Assembly chaperone of RPL4 (ACL4) in Saccharomyces cerevisiae

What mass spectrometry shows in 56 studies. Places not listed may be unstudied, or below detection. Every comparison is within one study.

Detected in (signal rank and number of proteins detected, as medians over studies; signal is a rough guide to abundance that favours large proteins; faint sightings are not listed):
- cultured cells [no. 1500 of 3600 (51 studies, middle half 1300 to 1900)]
- meiotic cells [no. 1500 of 2600 (1 study)]

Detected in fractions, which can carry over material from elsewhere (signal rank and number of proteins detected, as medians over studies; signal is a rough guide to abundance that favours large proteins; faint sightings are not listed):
- cultured cells, chromatin [no. 910 of 4600 (1 study)]

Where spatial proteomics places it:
- nucleus [yeast cells]

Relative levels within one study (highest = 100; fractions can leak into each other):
- fractions of cultured cells: whole 100, crude membranes 95, carbonate-washed membranes 36, ER membranes, Rtn1 immunoisolation 27
- fractions of cultured cells: cytosol 100, 78,000 g pellet 79, 24,000 g pellet 50, 12,000 g pellet 41, down to 1,000 g pellet 29

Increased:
- Hsf1 depletion with Msn2/Msn4 deletion vs wild type, at 37 °C for 60 min — Saccharomyces cerevisiae cells — 2.1-fold (n=3)
- 42 °C for 30 min vs 25 °C, control strain — Saccharomyces cerevisiae anchor-away strain cells — 1.8-fold (n=3)
- 2 h recovery vs YPE growth, wild type — Saccharomyces cerevisiae cells — 1.5-fold (n=3)

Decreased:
- tunicamycin (4 h) vs untreated — wild-type Saccharomyces cerevisiae cells grown in SCD medium — 1.8-fold (n=4)
- 46 °C for 10 min vs 25 °C — soluble fraction of Saccharomyces cerevisiae cultures — 5.9-fold (n=3)
- 46 °C for 30 min vs 25 °C — soluble fraction of Saccharomyces cerevisiae cultures — 3.9-fold (n=3)
- 37 °C for 60 min vs 25 °C, Hsf1-depleted Msn2/4-deleted cells — Saccharomyces cerevisiae cells — 2.3-fold (n=3)
- 2 ug/ml tunicamycin (3 h) vs untreated — whole-cell homogenate of Saccharomyces cerevisiae (strain SSY122) cells grown in SCD medium — 1.6-fold (n=3)
- ethanol vs glucose as carbon source, wild type — Saccharomyces cerevisiae cells — 1.8-fold (n=4)

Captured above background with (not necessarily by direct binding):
- Lsm1-TAP pull-down vs total extract — TAP-tag purifications from Saccharomyces cerevisiae cells vs total protein extract of Saccharomyces cerevisiae cells — 15-fold (n=3)

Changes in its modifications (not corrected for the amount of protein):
- S162 phosphorylation (Q03771): rim15 deletion vs wild type, both treated with rapamycin for 1 h — Saccharomyces cerevisiae cells grown in synthetic dextrose complete medium — 2.1-fold higher (n=3)